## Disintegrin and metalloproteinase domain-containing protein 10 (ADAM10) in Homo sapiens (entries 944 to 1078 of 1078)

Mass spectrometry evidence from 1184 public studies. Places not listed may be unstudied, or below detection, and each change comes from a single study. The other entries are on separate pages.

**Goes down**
  primary colorectal carcinoma vs normal adjacent mucosa — colon tissue of patients with metastatic colorectal cancer — 6.8x (n=4)
  3D bioreactor vs 2D plate culture, exomeres — conditioned medium of human DiFi colorectal cancer cells — quantified only in Exomere 2D (n=3)
  3D bioreactor vs 2D plate culture, supermeres — conditioned medium of human DiFi colorectal cancer cells — 11x (n=3)
  polychromatophilic stage vs late basophilic stage — FACS-sorted erythroid cells from in vitro differentiation of human CD34+ hematopoietic stem and progenitor cells — 2x (n=4)
  invasive carcinoma vs FOXJ1-negative epithelium — laser-microdissected epithelial cells from human fallopian tube lesions and high-grade serous carcinoma — 1.5x (n=6)
  V8 protease (24 h) vs vehicle control — culture medium of human HaCaT keratinocytes — 1.7x (n=5)
  miR-195-5p mimic vs negative control mimic — human HCT116 colorectal cancer cells — 2.6x (n=3)
  miR-497-5p mimic vs negative control mimic — human HCT116 colorectal cancer cells — 1.8x (n=3)
  auxin-induced UPF1 depletion (24 h) vs DMSO — human HCT116 cells with auxin-inducible degron-tagged UPF1 — 1.5x (n=4)
  heat shock vs control — crude chromatin fraction of human HEK293 cells — 1.6x (n=3)
  vaccinia virus 12 h vs 18 h mock — human HFFF-TERT fibroblasts — 1.3x (n=3)
  vaccinia virus infection (18 h) vs mock — human HFFF-TERT fibroblasts, cell-surface glycoprotein enrichment — 1.7x (n=2)
  CD44 siRNA knockdown vs control — human Hs578T breast cancer cells — 1.4x (n=3)
  PSTK knockout vs wild type, both treated with BSO — human HT-1080 cells — 2x (n=5)
  iPSC 201B7 vs parental dermal fibroblasts — human induced pluripotent stem cells 201B7 vs human dermal fibroblasts HDF1388 in culture — 1.7x (n=3)
  JC polyomavirus infection (day 28) vs mock infection — small extracellular vesicles from the supernatant of human iPSC-derived astrocytes — 1.8x (n=4)
  TNFα and IL-1β stimulation (14 days) vs unstimulated — small extracellular vesicles from the supernatant of human iPSC-derived astrocytes — 1.8x (n=5)
  day 60 vs day 5 of maturation, cTnC D65A mutant — human iPSC-derived cardiomyocytes — 2.1x (n=3)
  passage 0 vs day 17 of differentiation — human induced pluripotent stem cells differentiated into keratinocytes in culture — 1.5x (n=5)
  IFNγ plus LPS (48 h) vs untreated — macrophages differentiated from human induced pluripotent stem cells — 2.2x (n=3)
  IFNγ plus LPS vs IL-4 (48 h) — macrophages differentiated from human induced pluripotent stem cells — 2.1x (n=3)
  day 1 vs day 0 of doxycycline-induced NGN3 differentiation — human NGN3-inducible iPSC-derived neurons (NGN3m line) differentiated in culture — 1.7x (n=3)
  erdafitinib-resistant vs parental — human JMSU1 bladder cancer cells — 1.8x (n=3)
  chronic BRAF-inhibitor resistant vs parental, both DMSO-treated — human K029A melanoma cells — 1.8x (n=3)
  pitavastatin plus GGPP vs pitavastatin alone, in BRAF-inhibitor resistant cells — human K029A melanoma cells — 1.4x (n=3)
  imatinib-resistant ImR vs parental K562, both drug-free — human K562 chronic myeloid leukemia cells and their imatinib-resistant derivative ImR — 1.7x (n=4)
  hepatocellular carcinoma vs intrahepatic cholangiocarcinoma on normal liver — fresh-frozen tumour tissue from patients with liver or bile duct cancers — 3.1x (n=6)
  lung tumor vs normal tumor-adjacent tissue — lung tissue of non-small cell lung cancer patients — 2.3x (n=25)
  M1 macrophages vs monocytes — monocyte-derived myeloid cells from healthy human blood donors vs monocytes from healthy human blood donors — 1.9x (n=3)
  M2 macrophages vs monocytes — monocyte-derived myeloid cells from healthy human blood donors vs monocytes from healthy human blood donors — 2x (n=3)
  stimulation (anti-CD3/CD28, IL-12, IL-18, 18 h) vs IL-2 only — IL-2 expanded human MAIT cells isolated from blood and cultured — 1.6x (n=4)
  Melbourne Medium vs conventional DMEM, both in 2D culture — human MDA-MB-231 breast cancer cells — 2.2x (n=4)
  CPYPP (10 µM, 24 h) vs untreated — human MDA-MB-435 cells — 1.8x (n=2)
  CD44 siRNA knockdown vs control — human MDA-MB-468 breast cancer cells — 1.3x (n=3)
  interferon gamma (M1 polarisation) vs M-CSF-only control — surface proteins of human monocyte-derived macrophages differentiated in culture from CD14+ blood monocytes — 2.2x (n=2)
  SETDB1 knockdown vs control siRNA, untreated — conditioned medium of immortalized Duchenne muscular dystrophy human myotubes — 3.4x (n=3)
  SETDB1 knockdown vs control siRNA, both with TGFb1 — conditioned medium of immortalized Duchenne muscular dystrophy human myotubes — 3.1x (n=3)
  PC3 prostate cancer cells vs benign RWPE-1 cells, both in MEM — human PC3 prostate cancer cells vs human RWPE-1 benign prostate epithelial cells — 2.5x (n=3)
  signet ring carcinoma cells vs non-cancerous epithelial cells — laser-microdissected cells from formalin-fixed prostate tissue of a patient with signet ring cell carcinoma — 1.7x (n=3)
  KSFM vs MEM culture medium in RWPE-1 cells — human RWPE-1 benign prostate epithelial cells — 1.8x (n=3)
  CTCF degradation by IAA (24 h) vs untreated — human SEM B-cell acute lymphoblastic leukemia cells carrying an auxin-inducible degron on CTCF — 1.3x (n=3)
  CTCF degradation by IAA (48 h) vs untreated — human SEM B-cell acute lymphoblastic leukemia cells carrying an auxin-inducible degron on CTCF — 1.4x (n=3)
  differentiated vs undifferentiated, wild type — human SH-SY5Y neuroblastoma cells — 2.1x (n=3)
  chronic vs acute stimulation at day 6 — in vitro stimulated primary human T cells — 1.7x (n=3)
  chronic vs acute stimulation at day 8 — in vitro stimulated primary human T cells — 2.3x (n=3)
  32 °C vs 37 °C in non-silencing control cells — human U-2 OS osteosarcoma cells — 1.9x (n=4)
  MS chronic inactive lesion vs control white matter — laser-microdissected formalin-fixed post-mortem human brain tissue — 4.2x (n=3)
  MS chronic inactive lesion vs MS periplaque white matter — laser-microdissected formalin-fixed post-mortem human brain tissue — 3.6x (n=3)
  RAD23B siRNA vs non-targeting control siRNA, in etoposide-induced senescent cells — human WI-38 fibroblasts made senescent by etoposide treatment — 1.3x (n=4)

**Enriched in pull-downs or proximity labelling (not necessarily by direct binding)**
  FLAG-SPSB1 pull-down vs empty vector pull-down — anti-FLAG pull-downs from human 293FT cells — 7.5x (n=4)
  AHA-labeled newly synthesized protein enrichment vs methionine-only negative control, both untreated — newly synthesized proteins enriched by click chemistry from culture medium of human A375 melanoma cells — quantified only in AHA control (n=4)
  HA-SARS-CoV-2 ORF3 pull-down vs control pull-down — anti-HA pull-downs from human A549 cells expressing HA-tagged viral proteins — 8.1x (n=4)
  biotin-labelled surface pull-down vs no-biotin control — surface-biotinylated proteins from immortalized human astrocyte cell line — quantified only in Astro biotin (n=3)
  anti-PD-L1 proximity biotinylation pull-down vs IgG1 isotype control — streptavidin pull-downs of surface proximity-biotinylated proteins from human BLM melanoma cells — 5.4x (n=3)
  furan-biotin BF with NBS oxidation vs DMSO only — avidin pull-downs from cultured human epithelial cells surface-labelled on ice — quantified only in BF + NBS (n=3)
  furan-biotin BF6 with NBS oxidation vs DMSO only — avidin pull-downs from cultured human epithelial cells surface-labelled on ice — quantified only in BF6 + NBS (n=3)
  x-alk-IAA probe with UV vs without UV — neutravidin pull-downs of clicked probe-labeled proteins from human epithelial cancer cells — quantified only in x-alk-IAA UV (n=4)
  x-alk-TA probe with UV vs without UV — neutravidin pull-downs of clicked probe-labeled proteins from human epithelial cancer cells — 2.5x (n=4)
  anti-Tspan15 pull-down from wild-type cells vs from Tspan15-knockout cells — anti-Tspan15 immunoprecipitates from human HEK-293T cells — 350x (n=5)
  ALFA-calnexin pull-down vs empty vector pull-down — anti-ALFA pull-downs from human HEK293T CNX knockout cells — quantified only in ALFA-CNX (n=3)
  biotinylated glycoproteins vs non-biotinylated background, parental cells — cell surface of human 293T cells — 98x (n=4)
  alk-16 labelling vs DMSO, both hydroxylamine eluted — click chemistry streptavidin pull-downs (hydroxylamine eluted) from human HEK293T cells — quantified only in alk-16 (n=3)
  PLD3-FLAG pull-down vs untagged PLD3 control — anti-FLAG pull-downs from human HEK293T cells co-expressing PLD3 and FICD — quantified only in PLD3-FLAG bait (n=3)
  PRICKLE2 miniTurboID vs miniTurboID alone — streptavidin pull-downs of biotinylated proteins from human HEK293 T-REx cells expressing miniTurboID-V5 — 4.1x (n=5)
  PRICKLE3 miniTurboID vs miniTurboID alone — streptavidin pull-downs of biotinylated proteins from human HEK293 T-REx cells expressing miniTurboID-V5 — 3.2x (n=5)
  hydroxylamine-treated vs no-hydroxylamine control, oleic acid-treated cells — acyl-biotin exchange pull-downs from human umbilical vein endothelial cells (HUVEC) — quantified only in OA +HA (n=2)
  ZDHHC20(Y181G) vs wild-type ZDHHC20, both labelled with 18-Bz probe — probe-labelled, click-enriched proteins from human MDA-MB-231 cells overexpressing ZDHHC20 — quantified only in Y181G mutant (n=4)
  TLR7 probe vs IgG control — streptavidin pull-downs of cell-surface proximity-labelled human MEL562 melanoma cells — 7.5x (n=3)
  galectin-9 IP vs isotype IgG IP — anti-galectin-9 immunoprecipitates from human monocyte-derived dendritic cells vs anti-IgG isotype control immunoprecipitates from human monocyte-derived dendritic cells — quantified only in Gal9 IP (n=3)
  biotin-labelled surface pull-down vs no-biotin control — surface-biotinylated proteins from human NCH82 glioblastoma cells — quantified only in NCH82 biotin (n=3)
  Ac4GalNAz-labelled pull-down vs vehicle (DMSO) pull-down — streptavidin pull-downs of newly synthesized extracellular matrix proteins from human NCI-H358 lung carcinoma cells grown in decellularized rat lung scaffolds — quantified only in scaffold Ac4GalNAz (n=3)
  Ac4GalNAz-labelled pull-down vs vehicle (DMSO) pull-down — streptavidin pull-downs of newly synthesized extracellular matrix proteins from human NCI-H358 lung carcinoma cell tumoroids — quantified only in tumoroid Ac4GalNAz (n=4)
  ZDHHC15(Y184G) vs wild-type ZDHHC15, both labelled with 20-cPr probe — probe-labelled, click-enriched proteins from human PANC-1 cells overexpressing ZDHHC15 — 32x (n=4)
  ZDHHC20(Y181G) vs wild-type ZDHHC20, both labelled with 18-Bz probe — probe-labelled, click-enriched proteins from human PANC-1 cells overexpressing ZDHHC20 — quantified only in Y181G mutant (n=4)
  endocytosed biotinylated capture vs control capture, hypoxia — streptavidin pull-downs from patient-derived glioblastoma culture U3047MG — 3.8x (n=3)
  endocytosed biotinylated capture vs control capture, hypoxia — streptavidin pull-downs from patient-derived glioblastoma culture U3017MG — 8.1x (n=3)
  surface biotinylation pull-down vs non-biotinylated control — KMT2A-rearranged B-cell precursor acute lymphoblastic leukemia patient-derived xenograft cells isolated from spleens of NSG mice — quantified only in Biotinylated (n=11)
  basolateral biotinylated pull-down vs non-biotinylated background — NeutrAvidin pull-downs from polarized human T84 cell monolayers on transwell inserts — 47x (n=4)
  biotin-labelled surface pull-down vs no-biotin control — surface-biotinylated proteins from human U-87 MG glioblastoma cells — quantified only in U87 biotin (n=3)
  surface-biotinylated capture vs control capture, normoxia — streptavidin pull-downs from human U87MG glioma cells — quantified only in Surface normoxia (n=3)
  surface-biotinylated capture vs control capture, hypoxia — streptavidin pull-downs from human U87MG glioma cells — quantified only in Surface hypoxia (n=3)
  endocytosed biotinylated capture vs control capture, normoxia — streptavidin pull-downs from human U87MG glioma cells — quantified only in Endocytosed normoxia (n=3)
  endocytosed biotinylated capture vs control capture, hypoxia — streptavidin pull-downs from human U87MG glioma cells — quantified only in Endocytosed hypoxia (n=3)

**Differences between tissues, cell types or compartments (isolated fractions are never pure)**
  embryonal carcinoma cells vs foreskin fibroblasts — Homo sapiens — 1.9x lower (n=3)
  amniotic mesenchymal stem cell medium vs amniotic epithelial cell medium — Homo sapiens culture medium — 3.5x lower (n=3)
  P2 subpopulation vs unfractionated bulk sEVs — Homo sapiens cardiac progenitor cells extracellular vesicles — 2.1x higher (n=4)
  P1 vs P2 subpopulation — small extracellular vesicles from human cardiac progenitor cell cultures, SEC-separated — 1.7x lower (n=4)
  P3 vs P2 subpopulation — small extracellular vesicles from human cardiac progenitor cell cultures, SEC-separated — 3.5x lower (n=4)
  MAIT cells vs non-MAIT CD3+ T cells — FACS-sorted T cell populations from peripheral blood of healthy adult volunteers — 2.3x higher (n=3)
  membrane/organelle fraction vs cytosol, resting cells — Homo sapiens CD4+ T cells — 2.2x higher (n=3)
  exomeres vs extracellular vesicle pellet, 2D culture — conditioned medium of human DiFi colorectal cancer cells — 3.5x lower (n=3)
  supermeres vs extracellular vesicle pellet, 2D culture — conditioned medium of human DiFi colorectal cancer cells — 4.8x lower (n=3)
  exomeres vs extracellular vesicle pellet, 3D culture — conditioned medium of human DiFi colorectal cancer cells — quantified only in EV pellet 3D (n=3)
  supermeres vs extracellular vesicle pellet, 3D culture — conditioned medium of human DiFi colorectal cancer cells — 14x lower (n=3)
  non-vesicular fraction vs small EVs — conditioned medium of human DiFi colorectal cancer cells grown in a 3D hollow-fiber bioreactor — 39x lower (n=4)
  embryonic stem cells vs foreskin fibroblasts — Homo sapiens — 2x lower (n=3)
  fibroblastic foci vs IPF alveoli — laser-capture microdissected formalin-fixed lung tissue from humans — 5.9x lower (n=12)
  fibroblasts vs iPSCs — Homo sapiens — 1.9x higher (n=3)
  foreskin fibroblasts vs HS980 embryonic stem cells — Homo sapiens — 1.3x higher (n=3)
  nuclear vs cytoplasmic fraction, mock-infected — Homo sapiens foreskin fibroblasts — 2.4x lower (n=3)
  plasma membrane vs crude membrane in hCMEC/D3 cells — Homo sapiens hCMEC/D3 cells — 1.7x higher (n=3)
  immortalized HCMEC/D3 cells vs primary HBMVEC — Homo sapiens — 2.1x lower (n=3)
  HCT116 vs HCT15 cells, both with BSA vehicle — Homo sapiens — 1.5x lower (n=6)
  plasma membrane vs whole cell lysate — Homo sapiens HEK293 cells — 27x higher (n=3)
  nuclear fraction vs cytoplasmic fraction — Homo sapiens HEK293F cells — 2.2x lower (n=4)
  microsomes vs cell lysate — human HEK293T cells expressing cleavable epitope-tagged REEP5 — 2.3x higher (n=3)
  microsomes vs cell lysate — human HEK293T cells expressing cleavable epitope-tagged SEC61b — 1.5x higher (n=3)
  hepatic stellate cells vs hepatocytes — Homo sapiens — 4.4x higher (n=3)
  HLE cells vs PH5CH hepatocytes — Homo sapiens — 1.8x lower (n=3)
  HT-29 cells vs iPSCs — Homo sapiens — 1.9x higher (n=3)
  Huh-7 Lunet hepatoma cells vs HEK293 cells — Homo sapiens — quantified only in Huh-7 Lunet (n=4)
  hiPS cells vs HEK293 cells, both carrying inducible KRAB-dCas9 — Homo sapiens — 3.6x higher (n=3)
  30,000 g pellet vs 10,000 g pellet — extracellular vesicles from conditioned medium of human Jurkat cells — 1.6x higher (n=3)
  100,000 g pellet vs 10,000 g pellet — extracellular vesicles from conditioned medium of human Jurkat cells — 3.6x higher (n=3)
  KURAMOCHI vs NIHOVCAR3 cells — Homo sapiens — 2.2x lower (n=6)
  liver sinusoidal endothelial cells vs hepatocytes — Homo sapiens — 4.3x higher (n=3)
  low-density vs normal-density neutrophils, both after surgery — Homo sapiens — 6x lower (n=4)
  MoVes vs small EVs — extracellular vesicles from human MDA-MB-231 breast cancer cells — 2.5x lower (n=3)
  monocytes vs CD8+ T cells — Homo sapiens — 2.9x higher (n=4)
  extracellular vesicle fraction vs soluble factor fraction — serum-free conditioned medium of human MRC5 lung fibroblasts — 4.3x higher (n=5)
  nucleus vs whole cell input — human neural stem cells — 1.7x higher (n=4)
  nucleus vs cytosol — human neural stem cells — 2.1x higher (n=4)
  stroma vs tumor epithelium — Homo sapiens — 3.9x lower (n=15)
  RS4;11 B-ALL cells vs EBV B lymphoblastoid cells — Homo sapiens cell surface — 2.8x higher (n=3)
  SCC-25 cells vs HSC-6 cells — Homo sapiens — 2.1x lower (n=3)
  extruded nanovesicles vs whole cell lysate — Homo sapiens trophectoderm stem cells — 4.5x higher (n=5)
  extracellular vesicles vs whole cell lysate — Homo sapiens trophectoderm stem cells — 4.9x higher (n=6)
  whole adipose tissue vs stromal vascular fraction — Homo sapiens — 1.5x lower (n=7)
  white matter vs cortex in control brain — laser-microdissected formalin-fixed post-mortem human brain tissue — 7.2x higher (n=3)

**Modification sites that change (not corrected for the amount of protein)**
  S740 phosphorylation (O14672): 10% serum (10 min) vs untreated — human BT-474 cells — 11x lower (n=4)
  S740 phosphorylation (O14672): vvDD-IL2 vaccinia virus infection vs mock — human PANC-1 pancreatic carcinoma cells — 1.8x higher (n=4)
  T719 phosphorylation (O14672): Prostetin (250 nM, 1 h) vs DMSO, both stimulated with bFGF — human D425 medulloblastoma cells — 1.3x lower (n=3)
  T719 phosphorylation (O14672): vvDD-IL2 vaccinia virus infection vs mock — human PANC-1 pancreatic carcinoma cells — 1.4x higher (n=4)
  Y741 tyrosine phosphorylation (O14672): CSK inhibitor (15 min) vs DMSO — human TMD8 B-cell lymphoma cells — 2.6x higher (n=3)
  Y741 tyrosine phosphorylation (O14672): CSK inhibitor (120 min) vs DMSO — human TMD8 B-cell lymphoma cells — 4.3x higher (n=3)